## Sus scrofa HYOU1_tv1 (Hypoxia up-regulated protein 1)

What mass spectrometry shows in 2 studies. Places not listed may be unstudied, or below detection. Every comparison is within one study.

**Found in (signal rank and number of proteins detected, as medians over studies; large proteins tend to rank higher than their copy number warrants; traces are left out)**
  oocytes  rank 52 of 1700 (1 study)
  vocal fold  rank 230 of 1600 (1 study)
  small intestine submucosa  rank 420 of 1300 (1 study)